Homo sapiens HAUS8, HAUS augmin-like complex subunit 8 [Q9BT25]

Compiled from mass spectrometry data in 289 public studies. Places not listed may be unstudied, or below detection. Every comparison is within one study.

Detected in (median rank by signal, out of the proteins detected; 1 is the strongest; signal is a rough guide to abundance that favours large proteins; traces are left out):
- umbilical vein endothelial cells; #2200 of 6500 (1 study)
- SCaBER cells; #2000 of 5400 (1 study)
- OCI-AML3 cells; #1500 of 2900 (1 study)
- Kasumi-1 cells; #1600 of 3000 (1 study)
- T-ALL cells; #2500 of 7500 (1 study)
- lymphoma cell lines; #2900 of 9100 (1 study)
- THP-1 cells; #2500 of 6200 (4 studies, 2000 to 4200)
- GSC456 glioblastoma stem cells; #2700 of 7000 (1 study)
- QBI-293 cells; #2700 of 7000 (1 study)
- skeletal muscle; #2400 of 5100 (1 study)
- U937 cells; #2700 of 6400 (3 studies, 1900 to 3900)
- HK-2 cells (Homo sapiens with Severe acute respiratory syndrome coronavirus 2); #2300 of 4300 (1 study)
- NALM-6 cells; #3200 of 8100 (1 study)
- testis; #2700 of 5700 (1 study)
- hESC-derived organoids; #3100 of 7200 (1 study)
- SEM cells; #3300 of 8100 (1 study)
- neural stem cells; #3500 of 8400 (2 studies, 3100 to 3900)
- NT2-D1 cells; #2700 of 4800 (1 study)
- embryoid bodies; #3800 of 9500 (1 study)
- HEK293T cells; #3300 of 7100 (20 studies, middle half 2700 to 4400)
- A549 cells (Homo sapiens with Influenza A virus); #3600 of 8600 (3 studies, 3400 to 5000)
- MOLT-4 cells; #2900 of 5600 (2 studies, 2500 to 3400)
- trophectoderm-like cells; #3700 of 8600 (1 study)
- HCT-15 cells; #3000 of 5900 (2 studies, 2400 to 3700)
- HEK293T cells (Homo sapiens with Severe acute respiratory syndrome coronavirus 2); #2900 of 5200 (1 study)
- urothelial cells (Homo sapiens with BK polyomavirus); #3500 of 7500 (1 study)
- SUM159PT cells; #3400 of 6800 (2 studies, 2500 to 4200)
- DLD-1 cells; #3900 of 9300 (2 studies, 3300 to 4500)
- urothelial cells; #3500 of 7500 (1 study)
- renal proximal tubular epithelial cells (Homo sapiens with BK polyomavirus); #3600 of 7500 (1 study)
- HMC3 cells; #3700 of 8100 (2 studies, 3600 to 3900)
- MFM223 and MDA-MB-231 cells; #3500 of 6900 (1 study)
- A549-ACE2 cells (Homo sapiens with Severe acute respiratory syndrome-related coronavirus); #3100 of 5700 (1 study)
- Flp-In 293 cells; #3700 of 7700 (1 study)
- HAP1 cells; #3600 of 7200 (8 studies, middle half 3200 to 3700)
- LS1034 cells; #3800 of 7900 (1 study)
- LNCaP AI cells; #3500 of 6700 (1 study)
- SW620 cells; #3800 of 7900 (1 study)
- Flp-In T-REx 293 cells; #3900 of 8300 (1 study)
- renal proximal tubular epithelial cells; #3700 of 7500 (1 study)
- UM-UC-3 cells; #3100 of 5200 (1 study)
- KMS-34 cells; #3000 of 4700 (1 study)
- EGI-1 cells; #3300 of 5800 (1 study)
- A549-ACE2 cells (Homo sapiens with Severe acute respiratory syndrome coronavirus 2); #3400 of 6000 (2 studies, 3200 to 3700)
- cancer cell lines; #3800 of 7300 (1 study)
- NCI-H660 cells; #4400 of 9500 (1 study)
- induced pluripotent stem cells; #3900 of 7800 (11 studies, middle half 3200 to 4500)
- KBM-7 cells; #3900 of 7500 (1 study)
- THP-1 macrophages; #3600 of 6300 (2 studies, 2500 to 4600)
- AC16 cells; #3700 of 6500 (2 studies, 3000 to 4300)
- HEK293 cells; #3900 of 7200 (20 studies, middle half 3200 to 4400)
- AC16 cells (Homo sapiens with Severe acute respiratory syndrome coronavirus 2); #3000 of 4400 (1 study)
- iPSC-derived cardiomyocytes; #4300 of 8600 (2 studies, 2300 to 6200)
- A375 cells; #3700 of 6500 (8 studies, middle half 3000 to 4000)
- Huh7 cells; #4400 of 9000 (4 studies, 2700 to 4500)
- iPSC-derived midbrain progenitor cells; #3800 of 6700 (1 study)
- A549 cells; #4000 of 7500 (11 studies, middle half 3500 to 4500)
- embryonic stem cells; #4500 of 9300 (2 studies, 4300 to 4600)
- K562 cells; #3900 of 7000 (13 studies, middle half 3500 to 4700)
- RKO cells; #3900 of 7000 (5 studies, 2900 to 5000)
- OV81.2 cells; #4000 of 7200 (1 study)
- T-REx-293 cells; #4400 of 8900 (1 study)
- prostate cancer cells; #4600 of 9600 (1 study)
- Jurkat cells; #4000 of 7100 (8 studies, middle half 3300 to 4100)
- SH-SY5Y cells; #4300 of 8400 (7 studies, 3900 to 5300)
- HaCaT cells (Homo sapiens with Human alphaherpesvirus 1); #3800 of 6600 (1 study)
- A549-ACE2 cells; #3600 of 6000 (2 studies, 3500 to 3800)
- KM12SM cells; #3900 of 6700 (1 study)
- OECM-1 cells; #3900 of 6700 (1 study)
- BT-549 cells; #4000 of 7200 (2 studies, 3800 to 4300)
- luminal progenitor cells; #3600 of 5800 (1 study)
- SW480 cells; #4200 of 7900 (5 studies, 2500 to 5700)
- MDA-MB-231 cells; #3800 of 6400 (12 studies, middle half 3500 to 4300)
- JJN-3 cells; #4400 of 8400 (1 study)
- H460 cells; #3900 of 6500 (1 study)
- AMO-1 cells; #3500 of 5300 (1 study)
- DU145 cells; #3700 of 6000 (1 study)
- MV4-11 cells; #4000 of 6900 (2 studies, 3000 to 5000)
- Ramos cells; #4000 of 6700 (2 studies, 3800 to 4200)
- U1 cells (Homo sapiens with Human immunodeficiency virus 1); #3900 of 6400 (1 study)
- GP2d cells; #3800 of 6200 (1 study)
- MEG-01 cells; #4200 of 7400 (1 study)
- HT-1080 cells; #4500 of 8200 (3 studies, 3000 to 5300)
- KM12 cells; #4100 of 6700 (1 study)
- fibroblasts; #4300 of 7600 (1 study)
- Merkel cell carcinoma xenograft tumor (Homo sapiens with Mus musculus); #5200 of 11000 (1 study)
- LM2 cells; #4200 of 7100 (1 study)
- mesenchymal stem cells; #4300 of 7500 (1 study)
- A549 cells (Homo sapiens with Simian adenovirus Y25 with Severe acute respiratory syndrome coronavirus 2); #4000 of 6400 (1 study)
- VL-17A cells; #3900 of 6100 (1 study)
- A2780 cells; #4400 of 7600 (2 studies)
- HCT116 cells; #4300 of 7300 (10 studies, middle half 4200 to 4700)
- SK-N-BE(2) cells; #3900 of 6000 (1 study)
- OCI-Ly1 cells; #4500 of 7900 (1 study)
- Hs 578T cells; #3700 of 5500 (1 study)
- PANC-1 cells; #4600 of 8200 (2 studies)
- HEK293 Flp-In cells; #4700 of 8400 (1 study)
- PC-3 cells; #4300 of 7200 (4 studies, 2700 to 5200)
- K029A cells; #4200 of 6600 (1 study)
- colon organoids; #4400 of 7500 (1 study)
- SaOS-2 cells; #4300 of 7000 (1 study)
- intestinal epithelial cell monolayers; #3800 of 5500 (1 study)
- H1299 cells; #4500 of 7500 (2 studies, 4000 to 5100)
- RC-K8 cells; #4600 of 7800 (1 study)
- Ewing sarcoma xenograft tumors (Homo sapiens with Mus musculus); #3900 of 5600 (1 study)
- MIA PaCa-2 cells; #4600 of 7800 (2 studies, 3300 to 6000)
- NCI-H929 cells; #4800 of 8500 (1 study)
- HaCaT cells; #4700 of 8100 (2 studies, 3700 to 5800)
- NB1 cells; #4800 of 8300 (2 studies, 4600 to 5000)
- Huh7 cells (Homo sapiens with MERS coronavirus); #4400 of 6900 (1 study)
- ovarian clear cell carcinoma cells; #4100 of 6100 (1 study)
- HMy2.C1R cells; #4600 of 7700 (1 study)
- HepG2 cells; #4800 of 8200 (3 studies, 4200 to 5800)
- HT-29 cells; #4600 of 7500 (3 studies, 2900 to 5400)
- SNU-C5 cells (Homo sapiens with Escherichia coli); #5100 of 9100 (1 study)
- BLM cells; #4700 of 7700 (1 study)
- HUVEC-CS cells; #4100 of 5900 (1 study)
- THP-1 macrophages (Homo sapiens with Vaccinia virus); #4500 of 7200 (1 study)
- SNU-C5 cells; #4800 of 8000 (1 study)
- iPSC-derived astrocytes (Homo sapiens with JC polyomavirus); #4700 of 7600 (1 study)
- SK-MEL-28 cells; #5600 of 11000 (1 study)
- SK-MEL-147 cells; #4800 of 8000 (1 study)
- COR-L24 cells; #5000 of 8500 (1 study)
- foreskin fibroblasts; #5100 of 9000 (1 study)
- Huh7 cells (Homo sapiens with SARS coronavirus); #4400 of 6500 (1 study)
- 1321N1 cells; #5700 of 11000 (1 study)
- SK-MEL-2 cells; #4500 of 6600 (1 study)
- A549-hACE2 cells (Homo sapiens with Severe acute respiratory syndrome coronavirus 2); #4500 of 6700 (1 study)
- MCF7 cells; #4700 of 7300 (4 studies, 3800 to 5300)
- LNCaP cells; #4500 of 6700 (3 studies, 3900 to 4600)
- A-498 cells; #4800 of 7400 (1 study)
- NCI-H2030 cells; #4900 of 7900 (1 study)
- A549-hACE2 cells; #4600 of 6700 (1 study)
- MelJuSo cells; #4600 of 6700 (1 study)
- A431 cells; #5000 of 8000 (2 studies, 4600 to 5400)
- LS180 cells; #5900 of 11000 (1 study)
- iPSC-derived macrophages; #5400 of 9100 (1 study)
- MM.1S cells; #5200 of 8300 (1 study)
- MDA-MB-468 cells; #5300 of 8800 (2 studies, 4600 to 6100)
- neural progenitor cells; #5000 of 7500 (2 studies, 4900 to 5000)
- T47D cells; #4800 of 6900 (1 study)
- LPS141 cells; #5300 of 8200 (1 study)
- OPM-2 cells; #5300 of 8100 (1 study)
- U2OS cells; #5300 of 8100 (4 studies, 4200 to 6000)
- OV231 cells; #5000 of 7200 (1 study)
- NCI-H1975 cells; #5200 of 7900 (1 study)
- glioblastoma cells; #5500 of 8700 (2 studies, 5000 to 6100)
- MAST109 cells; #5600 of 8700 (1 study)
- mobilized peripheral blood CD34+ cells; #5600 of 8300 (1 study)
- LP-1 cells; #5600 of 8100 (1 study)
- colorectal tumor; #6200 of 10000 (1 study)
- KYSE-270 cells; #5700 of 8300 (1 study)
- D283 Med cells; #6100 of 9600 (1 study)
- Mast97 cells; #6000 of 8700 (1 study)

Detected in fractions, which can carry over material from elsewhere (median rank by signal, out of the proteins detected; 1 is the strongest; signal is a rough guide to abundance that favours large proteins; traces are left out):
- KE-37 cells, centrosomes; #240 of 3000 (1 study)

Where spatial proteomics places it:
- nucleus (UniProt gives cytoplasm and cytoskeleton); U2OS cells, Flp-In 293 cells, CFBE41o- cells

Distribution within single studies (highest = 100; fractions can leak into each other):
- haematopoietic and lymphoid cancer cell lines 100, kidney cancer cell lines 65, autonomic ganglia cancer cell lines 62, large intestine cancer cell lines 56, down to thyroid cancer cells 36
- SUM149PT cells 100, CAL-51 cells 82, MDA-MB-157 cells 78, HCC38 cells 64, down to HCC1419 cells 48
- HEK293T cells 100, HCT116 cells 82, RPE1 cells 58, U2OS cells 40
- PH5CH hepatocytes 100, Huh7 cells 86, HuH-6 cells 75, SNU-182 cells 74, down to PLC/PRF/5 cells 24
- PH5CM-LTb1 cells 100, PH5CH-LTm cells 85, PH5CH cells 80, Huh7 cells 69, down to PLC/PRF/5 cells 19

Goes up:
- gemcitabine (20 nM, 24 h) vs untreated [human A375 melanoma cells]: 1.6-fold (n=3)
- EBV infection (4 days) vs uninfected [primary B cells isolated from human peripheral blood and cultured]: 1.7-fold (n=3)
- EBV infection (7 days) vs uninfected [primary B cells isolated from human peripheral blood and cultured]: 1.7-fold (n=3)
- EBV infection (14 days) vs uninfected [primary B cells isolated from human peripheral blood and cultured]: 1.5-fold (n=3)
- chronic BRAF-inhibitor resistant vs parental, both DMSO-treated [human K029A melanoma cells]: 1.5-fold (n=3)
- LNCaP prostate cancer cells vs benign RWPE-1 cells, both in MEM [human LNCaP prostate cancer cells vs human RWPE-1 benign prostate epithelial cells]: 1.5-fold (n=3)
- large cell neuroendocrine carcinoma vs adenocarcinoma [early-stage non-small cell lung cancer tumours]: 1.4-fold (n=10)
- FGF2 (24 h) vs control [human MCF-7 breast cancer cells]: 1.5-fold (n=3)
- 3 nM carfilzomib (16 h) vs DMSO [human OPM2 multiple myeloma cells]: 1.4-fold (n=3)
- PC3 prostate cancer cells vs benign RWPE-1 cells, both in MEM [human PC3 prostate cancer cells vs human RWPE-1 benign prostate epithelial cells]: 2.1-fold (n=3)
- 12 h after enzymatic dissociation vs undissociated monolayer [human induced pluripotent stem cell-derived retinal pigment epithelium monolayers]: 1.5-fold (n=3)
- 48 h after enzymatic dissociation vs undissociated monolayer [human induced pluripotent stem cell-derived retinal pigment epithelium monolayers]: 2.2-fold (n=3)
- palbociclib alone (enlarged) vs palbociclib plus Torin1 for 6 days [human RPE1 cells arrested in G1 with palbociclib]: 2-fold (n=3)
- enlarged cells vs contact-inhibited cells, both in palbociclib for 6 days [human RPE1 cells arrested in G1 with palbociclib]: 1.7-fold (n=3)

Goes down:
- 6 Gy irradiation (48 h) vs untreated, in PBRM1 knockout cells [human 1BR3-hTERT immortalized fibroblasts]: 2.1-fold (n=2)
- thalidomide-degrader-resistant vs parental [human A1847 ovarian cancer cells]: 1.7-fold (n=4)
- bleomycin (60 ug/mL, 72 h) vs DMSO control [human A549 lung adenocarcinoma cells]: 1.7-fold (n=5)
- dexamethasone (1 µM, 48 h) vs untreated [human A549 lung adenocarcinoma cells]: 3-fold (n=4)
- tazemetostat vs DMSO, wild-type HIV-1 infection [human CD4+ T cells infected in vitro with wild-type HIV-1]: 1.8-fold (n=6)
- cortical organoids (IDMA medium) vs undifferentiated iPSCs [10-week cortical organoids differentiated from human induced pluripotent stem cells vs human induced pluripotent stem cells (UCLiOO017-A-1 line)]: quantified only in iPSC (n=3)
- YRDC knockdown vs control knockdown, both in high threonine medium [human GSC456 glioblastoma stem cells]: 1.4-fold (n=4)
- indisulam (24 h) vs DMSO [human HCT116 cells]: 1.6-fold (n=6)
- PHD2 and GSTP1 double knockout vs control [human HT29 colorectal cancer cells]: 1.7-fold (n=3)
- replicative senescent vs proliferative [NP-40-insoluble fraction of human IMR90 lung fibroblasts]: 1.6-fold (n=4)
- replicative senescent vs proliferative, both ATP-supplemented [NP-40-insoluble fraction of human IMR90 lung fibroblasts]: 1.7-fold (n=4)
- Inflachromene (5 days) vs untreated [proliferative early-passage human IMR90 lung fibroblasts]: 3.8-fold (n=3)
- DMAG-17 (3 days) vs untreated [proliferative early-passage human IMR90 lung fibroblasts]: 1.7-fold (n=3)
- serum starvation (0.01% FBS, 1 day) vs complete medium [proliferative early-passage human IMR90 lung fibroblasts]: 2.2-fold (n=3)
- induced hepatocytes vs iPSCs, both control [induced hepatocytes differentiated from human iPSCs in culture vs human induced pluripotent stem cells]: 3.8-fold (n=5)
- Ngn2-induced neurons (18 days) vs hiPSCs [human hiPSC-derived Ngn2-induced neurons vs human hiPSCs]: 5.2-fold (n=2)
- day 6 vs day 0 of neuronal differentiation [H9 human embryonic stem cells differentiating into induced neurons by NGN2 induction]: 1.3-fold (n=2)
- day 8 vs day 0 of neuronal differentiation [H9 human embryonic stem cells differentiating into induced neurons by NGN2 induction]: 1.5-fold (n=2)
- day 10 vs day 0 of neuronal differentiation [H9 human embryonic stem cells differentiating into induced neurons by NGN2 induction]: 1.5-fold (n=2)
- day 12 vs day 0 of neuronal differentiation [H9 human embryonic stem cells differentiating into induced neurons by NGN2 induction]: 1.7-fold (n=2)
- day 7 of neuronal induction vs undifferentiated iPSCs [human iPSC-derived cells carrying doxycycline-inducible NGN2, cultured feeder-free]: 3.5-fold (n=3)
- day 14 of neuronal induction vs undifferentiated iPSCs [human iPSC-derived cells carrying doxycycline-inducible NGN2, cultured feeder-free]: 2.6-fold (n=3)
- iPSC 201B7 vs parental dermal fibroblasts [human induced pluripotent stem cells 201B7 vs human dermal fibroblasts HDF1388 in culture]: 2.1-fold (n=3)
- day 60 vs day 5 of maturation, wild type [human iPSC-derived cardiomyocytes]: 2.9-fold (n=3)
- day 60 vs day 5 of maturation, cTnC D65A mutant [human iPSC-derived cardiomyocytes]: 2.2-fold (n=3)
- iPSC-derived endothelial cells (day 21) vs undifferentiated iPSCs [human iPSC-derived endothelial cells vs human induced pluripotent stem cells]: 4.3-fold (n=3)
- day 17 of differentiation vs day 0 [human induced pluripotent stem cells differentiated into keratinocytes in culture]: 1.8-fold (n=5)
- day 13 of differentiation vs day 0 iPSCs [human Ff-I01 iPSCs differentiated into hepatocyte-like cells in 2D culture]: 1.8-fold (n=3)
- differentiation day 1 (24 h) vs proliferating myoblasts (day -1) [immortalized human KM155C25 skeletal muscle satellite cells]: 1.9-fold (n=3)
- differentiation day 2 (48 h) vs proliferating myoblasts (day -1) [immortalized human KM155C25 skeletal muscle satellite cells]: 2.7-fold (n=3)
- differentiation day 3 (72 h) vs proliferating myoblasts (day -1) [immortalized human KM155C25 skeletal muscle satellite cells]: 3.4-fold (n=3)
- differentiation day 4 (96 h) vs proliferating myoblasts (day -1) [immortalized human KM155C25 skeletal muscle satellite cells]: 3.5-fold (n=3)
- 10 nM R1881 vs ethanol vehicle [human LNCaP cells grown in charcoal-stripped serum medium]: 3.2-fold (n=3)
- STARD7 shRNA knockdown vs control shRNA [human MCF7 breast cancer cells]: 1.5-fold (n=3)
- CD44 siRNA knockdown vs control [human MDA-MB-231 breast cancer cells]: 1.3-fold (n=3)
- palbociclib (7 days) vs DMSO, in serum-containing medium [human MDA-MB-231 breast cancer cells]: 1.8-fold (n=2)
- palbociclib (7 days) vs DMSO, serum-free medium for the last 24 h [human MDA-MB-231 breast cancer cells]: 1.4-fold (n=3)
- WEHI-092 (6 h) vs DMSO [human MDA-MB-231 breast cancer cells]: 1.6-fold (n=5)
- palbociclib (24 h) vs DMSO [human MM.1S multiple myeloma cells]: 1.4-fold (n=2)
- YKL-06-102 (24 h) vs DMSO [human MM.1S multiple myeloma cells]: 1.3-fold (n=2)
- ALKAL2 with lorlatinib vs ALKAL2 alone, 24 h [human NB1 neuroblastoma cells]: 1.5-fold (n=2)
- 500 nM brequinar (7 days) vs DMSO [human PaTu-8902 pancreatic cancer cells]: 1.4-fold (n=3)
- 5 uM brequinar (7 days) vs DMSO [human PaTu-8902 pancreatic cancer cells]: 1.4-fold (n=3)
- 5 uM brequinar (24 h) vs DMSO [human PaTu-8988T pancreatic cancer cells]: 1.4-fold (n=3)
- day 8 vs day 0 of neuronal induction, 2D culture [human ReNcell neural stem cells differentiated into neurons]: 2-fold (n=2)
- day 18 vs day 0 of neuronal induction, 2D culture [human ReNcell neural stem cells differentiated into neurons]: 1.6-fold (n=2)
- FT671 vs DMSO, undifferentiated [human SH-SY5Y neuroblastoma cells]: 2.4-fold (n=3)
- differentiation for 10 days vs undifferentiated, wild type [human SH-SY5Y neuroblastoma cells]: 3-fold (n=3)
- hypoxia vs normoxia, both at pH 6.4 [human SW1222 colorectal cancer cells]: 1.7-fold (n=3)
- acidic pH 6.4 vs pH 7.4, both in hypoxia [human SW1222 colorectal cancer cells]: 1.6-fold (n=3)
- day 60 vs day 40 [intact dorsal forebrain-enriched telencephalic organoids grown from human H9 embryonic stem cells]: 1.7-fold (n=3)
- DON vs untreated [human U1 promonocytic cells latently infected with HIV-1]: 1.4-fold (n=3)
- Nutlin-3a (24 h) vs DMSO, in parental cells [human U2OS osteosarcoma cells]: 2-fold (n=10)
- Nutlin-3a (24 h) vs DMSO, in RFX7 knock-out cells [human U2OS osteosarcoma cells]: 2.1-fold (n=10)
- prostratin vs untreated [human U937 promonocytic cells]: 1.4-fold (n=3)
- DON vs untreated [human U937 promonocytic cells]: 2.2-fold (n=3)
- DON plus prostratin vs untreated [human U937 promonocytic cells]: 2.3-fold (n=3)

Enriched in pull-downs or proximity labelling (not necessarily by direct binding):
- EPOP L40A pull-down vs GFP alone [anti-FLAG pull-downs from human HEK293 cells stably expressing FLAG-HA-EPOP vs anti-FLAG pull-downs from human HEK293 cells stably expressing FLAG-HA-GFP]: quantified only in EPOP L40A (n=4)
- EPOP C-terminal mutant pull-down vs GFP alone [anti-FLAG pull-downs from human HEK293 cells stably expressing FLAG-HA-EPOP vs anti-FLAG pull-downs from human HEK293 cells stably expressing FLAG-HA-GFP]: quantified only in EPOP Cterm mutant (n=4)
- TurboID-RNF10 (24 h) pull-down vs TurboID-eGFP (6 h induction) pull-down [streptavidin pull-downs of biotinylated proteins from human HEK293 Flp-In cells expressing TurboID-RNF10 vs streptavidin pull-downs of biotinylated proteins from human HEK293 Flp-In cells expressing TurboID-eGFP]: 3.2-fold (n=3)
- active ARL5B (Q70L) bait vs BioID2 alone [NeutrAvidin pull-downs of biotinylated proteins from human HEK293T cells expressing mitochondria-targeted BioID2 fusions]: 2.4-fold (n=3)
- BirA*-LSD1 pull-down vs BirA*-NLS [streptavidin pull-downs from human HEK293T cells transiently expressing BirA* fusion proteins]: quantified only in LSD1 bait (n=3)
- GFP-TRIB2 pull-down vs GFP alone [anti-GFP pull-downs from human HEK293T cells transiently expressing GFP-fusion proteins]: 3.7-fold (n=3)
- PSMC2-BirA* pull-down vs BirA* alone [streptavidin pull-downs from human HEK293T (Flp-In T-REx 293) cells with tetracycline-induced expression of the biotin ligase BirA*, grown with biotin]: 4.5-fold (n=4)
- APEX2-HspB2 with equimolar HspB3 vs APEX2-NLS control [streptavidin pull-downs of biotinylated proteins from human HEK293T cells]: quantified only in HspB2 + HspB3 equimolar (n=2)
- anti-DCAF1 pull-down vs IgG pull-down, VPR08 (150)-treated cells [immunoprecipitates from human JJN3 myeloma cells]: 2.5-fold (n=3)
- anti-DCAF1 pull-down vs IgG pull-down, VPR08 (300)-treated cells [immunoprecipitates from human JJN3 myeloma cells]: 2-fold (n=3)
- EV RNA-tagged pull-down vs control, 3 h co-incubation [RNA-binding protein pull-downs from human Jurkat T cells co-incubated with EVs from RBE cells]: quantified only in EV RNA 3 h (n=3)
- BirA-KINDLIN3 vs wild type, both with biotin [streptavidin pull-downs from human NB4 promyelocytic leukemia cells differentiated with ATRA for 7 days]: 10-fold (n=3)
- GFP-WDR34 wild type pull-down vs GFP alone [GFP-Trap pull-downs from human RPE1 WDR34 knockout cells stably expressing GFP-tagged proteins]: 2.5-fold (n=2)

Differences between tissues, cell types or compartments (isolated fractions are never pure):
- nucleus vs cytosol, resting cells [Homo sapiens CD4+ T cells]: 1.7-fold lower (n=3)
- membrane/organelle fraction vs cytosol, resting cells [Homo sapiens CD4+ T cells]: 1.7-fold lower (n=3)
- foreskin fibroblasts vs H9 embryonic stem cells [Homo sapiens]: 1.3-fold lower (n=3)
- foreskin fibroblasts vs HS980 embryonic stem cells [Homo sapiens]: 1.4-fold lower (n=3)
- immortalized HCMEC/D3 cells vs primary HBMVEC [Homo sapiens]: 2.4-fold higher (n=3)
- HepG2 cells vs PH5CH hepatocytes [Homo sapiens]: 2.9-fold lower (n=3)

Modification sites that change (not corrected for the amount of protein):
- S21 phosphorylation (Q9BT25): LB-100 (4 µM, 12 h) vs untreated [human SW-480 colorectal adenocarcinoma cells]: 4-fold higher (n=4)
- S4 phosphorylation (Q9BT25): vvDD-IL2 vaccinia virus infection vs mock [human PANC-1 pancreatic carcinoma cells]: 2.8-fold higher (n=4)
- S70 phosphorylation (Q9BT25): 30 min anti-IgM stimulation vs unstimulated, both with DMSO solvent [human BL-2 Burkitt lymphoma cells]: 1.3-fold higher (n=2)
- S70 phosphorylation (Q9BT25): USP7 inhibitor (2 h) vs untreated [human retinal pigment epithelial cells]: 1.9-fold higher (n=3)
- S70 phosphorylation (Q9BT25): USP7 inhibitor (4 h) vs untreated [human retinal pigment epithelial cells]: 2.5-fold higher (n=2)
- S70 phosphorylation (Q9BT25): okadaic acid vs untreated [human retinal pigment epithelial cells]: 3-fold higher (n=3)